**DOCK1 – Dedicator of cytokinesis protein 1, Homo sapiens (entries 1 to 220 of 440)**

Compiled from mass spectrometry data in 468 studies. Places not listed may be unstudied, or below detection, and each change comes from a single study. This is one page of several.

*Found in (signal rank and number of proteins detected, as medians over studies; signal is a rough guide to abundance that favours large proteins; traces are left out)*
- high-grade glioma | no. 150 of 4600 (1 study)
- femoral artery | no. 260 of 3600 (1 study)
- synovial membrane | no. 420 of 7000 (1 study)
- mesangial cells | no. 550 of 6800 (1 study)
- fibroblasts (Homo sapiens with Murine respirovirus) | no. 610 of 7300 (1 study)
- GSC456 glioblastoma stem cells | no. 720 of 7000 (1 study)
- D283 Med cells | no. 850 of 9600 (1 study)
- iPSC-derived neuronal cells | no. 760 of 7600 (1 study)
- renal proximal tubular epithelial cells | no. 830 of 7500 (1 study)
- renal proximal tubular epithelial cells (Homo sapiens with BK polyomavirus) | no. 830 of 7500 (1 study)
- HFFF2 cells | no. 820 of 6700 (1 study)
- midbrain organoids | no. 840 of 6300 (1 study)
- kidney tubular epithelial cells | no. 1100 of 9200 (1 study)
- HFFF-TERT fibroblasts (Homo sapiens with human cytomegalovirus) | no. 910 of 5800 (1 study)
- osteoblasts | no. 1000 of 7100 (1 study)
- giant cell tumor of bone cells | no. 1100 of 7000 (1 study)
- pleura | no. 960 of 5500 (1 study)
- ovarian clear cell carcinoma cells | no. 1000 of 6100 (1 study)
- perirhinal cortex | no. 940 of 4900 (1 study)
- urothelial cells | no. 1200 of 7500 (1 study)
- sweat | no. 430 of 940 (1 study)
- MEL202 R625G-DEG cells | no. 1200 of 7900 (1 study)
- honeycomb cyst airway | no. 840 of 3500 (1 study)
- prostate tumor orthograft (Homo sapiens with Mus musculus) | no. 770 of 3000 (1 study)
- urothelial cells (Homo sapiens with BK polyomavirus) | no. 1200 of 7500 (1 study)
- HFFF-TERT fibroblasts | no. 1200 of 6900 (2 studies, 1100 to 1300)
- nasal mucosa | no. 920 of 4000 (1 study)
- HFFF-TERT fibroblasts (Homo sapiens with Vaccinia virus) | no. 1300 of 6900 (2 studies, 1200 to 1400)
- cultured breast cell line | no. 1300 of 6900 (1 study)
- K029A cells | no. 1300 of 6600 (1 study)
- LM2 cells | no. 1300 of 7400 (1 study)
- lentoid bodies | no. 1500 of 8700 (1 study)
- 1BR3-hTERT cells | no. 1400 of 7400 (1 study)
- SNU-C5 cells (Homo sapiens with Escherichia coli) | no. 1600 of 9100 (1 study)
- iPSC-derived neural cells | no. 1500 of 8300 (1 study)
- breast tumor | no. 1200 of 4900 (3 studies, 1100 to 2300)
- HFFF2 cells (Homo sapiens with Human betaherpesvirus 5) | no. 1400 of 6800 (1 study)
- iPSC-derived astrocytes (Homo sapiens with JC polyomavirus) | no. 1500 of 7600 (1 study)
- bone marrow mesenchymal stem cells | no. 1400 of 7100 (1 study)
- cancer cell lines | no. 1500 of 7300 (1 study)
- osteosarcoma cells | no. 1500 of 7100 (1 study)
- SNU-C5 cells | no. 1600 of 8000 (1 study)
- TIG-3 cells | no. 1500 of 6700 (1 study)
- HFFF-TERT fibroblasts (Homo sapiens with Human betaherpesvirus 5) | no. 1500 of 7000 (2 studies, 560 to 2400)
- embryonic stem cells | no. 1700 of 9000 (3 studies, 1600 to 4500)
- kidney cortex | no. 1500 of 6200 (1 study)
- A-498 cells | no. 1700 of 7400 (1 study)
- DAOY cells | no. 1600 of 7000 (1 study)
- CHME3 cells | no. 1200 of 3800 (1 study)
- Ishikawa cells | no. 1600 of 6800 (1 study)
- sperm | no. 1400 of 5000 (3 studies, 1200 to 4000)
- pancreatic tumor | no. 1900 of 8200 (2 studies, 1500 to 2300)
- soleus muscle | no. 1600 of 5800 (1 study)
- LS180 cells | no. 2200 of 11000 (1 study)
- cervical squamous cell carcinoma cells | no. 1700 of 6300 (1 study)
- A549-ACE2 cells | no. 1800 of 6300 (1 study)
- A549-ACE2 cells (Homo sapiens with Severe acute respiratory syndrome coronavirus 2) | no. 1800 of 6300 (1 study)
- kidney tubulointerstitium | no. 1800 of 6800 (1 study)
- white matter | no. 1600 of 4700 (2 studies, 1500 to 1600)
- fibroblasts (Homo sapiens with human cytomegalovirus) | no. 1900 of 6600 (1 study)
- blood platelets | no. 1500 of 4100 (1 study)
- iPSC-derived cardioids | no. 1600 of 4600 (1 study)
- Ewing sarcoma xenograft tumors (Homo sapiens with Mus musculus) | no. 1800 of 5600 (1 study)
- placenta barrier model | no. 2100 of 7000 (1 study)
- iPSC-derived midbrain progenitor cells | no. 2000 of 6700 (1 study)
- colon submucosa/wall | no. 1400 of 3000 (1 study)
- foreskin fibroblasts | no. 2200 of 7200 (1 study)
- coronary artery smooth muscle cells | no. 1600 of 4000 (1 study)
- fibroblastic foci | no. 1300 of 2700 (1 study)
- cardiac endothelial cells | no. 2400 of 8400 (1 study)
- left atrium | no. 1900 of 5300 (1 study)
- TEX cells | no. 2200 of 6800 (1 study)
- liver endothelial cells | no. 2500 of 8400 (1 study)
- liver sinusoidal endothelial cells | no. 2200 of 6800 (1 study)
- brainstem | no. 1700 of 4000 (1 study)
- LX-2 cells | no. 2300 of 7300 (2 studies, 2000 to 2700)
- kidney tubules | no. 1900 of 5000 (1 study)
- prefrontal cortex | no. 2600 of 8500 (1 study)
- A549 cells (Homo sapiens with Influenza A virus) | no. 2600 of 8600 (3 studies, 2300 to 3100)
- blood outgrowth endothelial cells | no. 2500 of 8300 (1 study)
- articular chondrocytes | no. 2400 of 7200 (1 study)
- HFF-1 cells | no. 2400 of 7200 (2 studies, 2200 to 2500)
- lung endothelial cells | no. 2600 of 8500 (1 study)
- KM12 cells | no. 2100 of 5500 (2 studies, 1900 to 2200)
- glioma stem cells | no. 2600 of 8500 (2 studies, 2100 to 3100)
- skin | no. 2000 of 5000 (4 studies, 1000 to 2400)
- hTERT RPE-1 cells | no. 2600 of 7800 (2 studies, 1100 to 4000)
- brain endothelial cells | no. 2700 of 8500 (1 study)
- gingival fibroblasts (Homo sapiens with Human alphaherpesvirus 1) | no. 2100 of 5200 (1 study)
- kidney endothelial cells | no. 2700 of 8500 (1 study)
- left ventricle | no. 2300 of 6200 (3 studies, 2000 to 4000)
- neural stem cells | no. 2700 of 8400 (2 studies, 2700 to 2800)
- differentiated neural progenitor cells | no. 2300 of 5900 (1 study)
- dermal microvascular endothelial cells | no. 2400 of 6700 (2 studies, 940 to 3900)
- AsPC-1 cells | no. 2200 of 5300 (2 studies, 2000 to 2400)
- aortic endothelial cells | no. 2400 of 6100 (2 studies, 2100 to 2600)
- BT-549 cells | no. 2600 of 7200 (2 studies, 1600 to 3600)
- iPSC-derived cardiac cells | no. 2500 of 6800 (1 study)
- heart | no. 2000 of 4400 (1 study)
- liver spheroids | no. 2400 of 5900 (1 study)
- endothelial colony forming cells | no. 2800 of 8300 (1 study)
- HaCaT cells (Homo sapiens with Human alphaherpesvirus 1) | no. 2500 of 6600 (1 study)
- brain | no. 2300 of 5700 (2 studies, 1900 to 2800)
- SH-SY5Y cells | no. 2700 of 7500 (12 studies, middle half 2300 to 2900)
- valve interstitial cells | no. 2700 of 7600 (1 study)
- retinal pigment epithelium | no. 2600 of 7100 (1 study)
- lung | no. 2700 of 7300 (4 studies, 2000 to 3600)
- esophagus | no. 2400 of 5900 (2 studies, 2200 to 2600)
- tumor | no. 2500 of 6200 (1 study)
- Caco-2 cells | no. 2600 of 6800 (3 studies, 2100 to 4000)
- kidney | no. 2100 of 4500 (3 studies, 1500 to 2200)
- HPAC cells | no. 2500 of 6100 (1 study)
- PSN1 cells | no. 3000 of 8900 (1 study)
- A549-hACE2 cells | no. 2600 of 6700 (1 study)
- A549-hACE2 cells (Homo sapiens with Severe acute respiratory syndrome coronavirus 2) | no. 2600 of 6700 (1 study)
- T24 cells | no. 2800 of 7700 (2 studies)
- glioblastoma cells | no. 2700 of 7200 (3 studies, 2000 to 4100)
- Tig120 fibroblasts | no. 1900 of 3500 (1 study)
- synovial fibroblasts | no. 2500 of 6000 (1 study)
- fibroblasts | no. 2700 of 7300 (3 studies, 610 to 4700)
- iPSC-derived cardiomyocytes | no. 2600 of 6500 (3 studies, 2300 to 3000)
- colorectal tumor | no. 2900 of 8000 (2 studies, 2400 to 3300)
- 1321N1 cells | no. 3300 of 11000 (1 study)
- ARPE-19 cells | no. 2600 of 6600 (2 studies, 2000 to 3300)
- cardiac organoids | no. 2600 of 6600 (1 study)
- HCT-15 cells | no. 2400 of 5400 (1 study)
- U2OS cells | no. 2800 of 7400 (7 studies, 1300 to 4500)
- mesenchymal stem cells | no. 2700 of 6900 (2 studies, 1800 to 3700)
- SK-BR-3 cells | no. 2500 of 5600 (1 study)
- SaOS-2 cells | no. 2800 of 7000 (1 study)
- MDA-MB-231-LM2 cells | no. 2500 of 5600 (1 study)
- NCI-H1568 cells | no. 2800 of 7200 (1 study)
- KM12L4a cells | no. 2500 of 5600 (1 study)
- endothelial cells | no. 2200 of 4300 (1 study)
- MDA-MB-231 cells | no. 2700 of 6400 (13 studies, middle half 2100 to 3400)
- liver | no. 2400 of 5300 (5 studies, 1500 to 3400)
- patient-derived glioblastoma cells | no. 2200 of 4100 (1 study)
- 2-cell embryo | no. 2700 of 6100 (1 study)
- skin tumor | no. 2800 of 6500 (1 study)
- HaCaT cells | no. 3100 of 8400 (3 studies, 2700 to 4400)
- HUVEC | no. 2800 of 6500 (5 studies, 2000 to 3200)
- pancreatic neuroendocrine neoplasm | no. 2900 of 7000 (1 study)
- bone marrow mesenchymal stromal cells | no. 2600 of 5800 (1 study)
- LNCaP AI cells | no. 2800 of 6700 (1 study)
- thoracic aorta | no. 2800 of 6800 (1 study)
- testis | no. 2600 of 5700 (1 study)
- hESC-derived organoids | no. 2900 of 7200 (1 study)
- A2780 cells | no. 3000 of 7300 (3 studies, 2600 to 3100)
- VCaP cells | no. 2900 of 7100 (1 study)
- brain organoids (Homo sapiens with Oropouche virus) | no. 2500 of 5200 (1 study)
- 22Rv1 cells | no. 3000 of 7000 (2 studies, 2600 to 3300)
- neural progenitor cells | no. 3100 of 7500 (2 studies, 2700 to 3400)
- pancreatic islets | no. 2700 of 5800 (2 studies, 1600 to 3900)
- cerebral cortex | no. 2800 of 6200 (2 studies, 2600 to 3000)
- organotypic epidermis | no. 2900 of 6700 (1 study)
- breast | no. 2900 of 6600 (2 studies)
- iPSC-derived macrophages | no. 3500 of 9100 (1 study)
- subcutaneous adipose tissue | no. 2300 of 3900 (1 study)
- U251 cells | no. 3000 of 6600 (2 studies, 2000 to 4000)
- olfactory bulb | no. 2100 of 3300 (1 study)
- HCCLM3 cells | no. 2800 of 5800 (1 study)
- prostate cancer cells | no. 3600 of 9600 (1 study)
- MFM223 and MDA-MB-231 cells | no. 3100 of 6900 (1 study)
- cultured cancer cells | no. 3400 of 8300 (1 study)
- induced neurons | no. 3300 of 7800 (2 studies, 3000 to 3600)
- embryoid bodies | no. 3100 of 7200 (1 study)
- iPSC-derived astrocytes | no. 3100 of 6800 (4 studies, 2100 to 4300)
- MCF10A cells | no. 3200 of 7300 (4 studies, 2200 to 3500)
- cerebral organoids | no. 3200 of 7200 (4 studies, 2300 to 4100)
- dermal lymphatic endothelial cells | no. 2500 of 4600 (1 study)
- olfactory mucosa | no. 2200 of 3300 (1 study)
- HCT116 cells | no. 3100 of 6700 (15 studies, middle half 2200 to 3800)
- patient-derived tumoroids | no. 3100 of 6600 (1 study)
- HT-1080 cells | no. 3500 of 8500 (2 studies, 3100 to 3900)
- HFF-1 cells (Homo sapiens with Human betaherpesvirus 5) | no. 2700 of 5100 (1 study)
- brain microvascular endothelial cells | no. 2800 of 5300 (3 studies, 2400 to 4400)
- A549 cells (Homo sapiens with Influenza B virus) | no. 2800 of 5300 (1 study)
- differentiated neurons | no. 2200 of 3200 (1 study)
- bone marrow mesenchymal progenitor cells | no. 2300 of 3500 (1 study)
- LS1034 cells | no. 3400 of 7900 (1 study)
- hippocampus | no. 2800 of 5300 (1 study)
- right atrium | no. 2800 of 5200 (2 studies, 2100 to 3600)
- skin fibroblasts | no. 2700 of 4900 (4 studies, 1800 to 5600)
- kidney organoids | no. 2500 of 4200 (1 study)
- umbilical vein endothelial cells | no. 3000 of 5900 (3 studies, 2900 to 3700)
- MD55A3 cells | no. 3400 of 7700 (1 study)
- SK-OV-3 cells | no. 2700 of 4900 (2 studies, 2600 to 2900)
- MDA-MB-468 cells | no. 3200 of 6700 (3 studies, 3200 to 3800)
- low-grade serous ovarian cancer cells | no. 2300 of 3400 (1 study)
- colon organoids | no. 2900 of 5400 (2 studies, 2000 to 3800)
- NB1 cells | no. 3600 of 8300 (2 studies, 3200 to 4000)
- pancreatic stroma | no. 2900 of 5300 (1 study)
- SUM159PT cells | no. 3100 of 6000 (4 studies, 1900 to 3400)
- KM12C cells | no. 3300 of 6800 (1 study)
- iPSC-derived endothelial cells | no. 3300 of 6700 (1 study)
- pancreatic cancer cells | no. 3400 of 7000 (2 studies, 3300 to 3500)
- heart left ventricle | no. 3300 of 6800 (2 studies, 3000 to 3700)
- MNT-1 cells | no. 3100 of 5800 (2 studies, 2400 to 3700)
- GP2d cells | no. 3200 of 6200 (1 study)
- A673 cells | no. 3100 of 5900 (2 studies, 3000 to 3300)
- LPS141 cells | no. 3300 of 6600 (1 study)
- proximal tubular epithelial cells | no. 3300 of 6400 (1 study)
- PANC-1 cells | no. 3500 of 7200 (4 studies, 2600 to 3900)
- intestinal epithelial cell monolayers | no. 3100 of 5500 (1 study)
- SK-MEL-28 cells | no. 4300 of 11000 (1 study)
- Caco-2 cells (Homo sapiens with Severe acute respiratory syndrome coronavirus 2) | no. 3300 of 6300 (2 studies, 2500 to 4100)
- thyroid gland | no. 2700 of 4100 (2 studies)
- WM239A cells | no. 3500 of 7200 (1 study)
- skull | no. 3000 of 5100 (1 study)
- GAMG cells | no. 3500 of 7000 (2 studies, 3000 to 3900)
- exocrine pancreas | no. 3400 of 6700 (1 study)
- MIA PaCa-2 cells | no. 3500 of 6800 (5 studies, 1900 to 5400)
- exocrine pancreas parenchyma | no. 3200 of 5900 (1 study)
- skeletal muscle | no. 3000 of 5100 (1 study)
- KM12SM cells | no. 3500 of 6700 (1 study)
- DLD-1 cells | no. 3800 of 7800 (4 studies, 2100 to 5100)
- OVSAHO cells | no. 3000 of 5000 (1 study)
- iPSC-derived myoblasts | no. 3200 of 5700 (1 study)
- carotid atherosclerotic plaque | no. 2900 of 4400 (1 study)
- entorhinal cortex | no. 3000 of 4800 (1 study)